== A0A287F1X0 (Uncharacterized protein) in Hordeum vulgare ==

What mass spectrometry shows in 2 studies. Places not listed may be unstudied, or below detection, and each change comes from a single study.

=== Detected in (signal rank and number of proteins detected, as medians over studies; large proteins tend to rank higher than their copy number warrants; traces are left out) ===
- shoot — #260 of 1800 (1 study)
- root tip — #720 of 3900 (1 study)
- root — #900 of 1900 (1 study)

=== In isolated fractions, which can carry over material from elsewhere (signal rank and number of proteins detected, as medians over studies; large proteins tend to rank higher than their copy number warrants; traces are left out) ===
- root tip, chromosomes — #590 of 3400 (1 study)
- root tip, chromosome-depleted fraction — #760 of 4200 (1 study)

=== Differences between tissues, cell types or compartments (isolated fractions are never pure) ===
- shoot vs root, untreated [Hordeum vulgare]: 6.4-fold higher (n=3)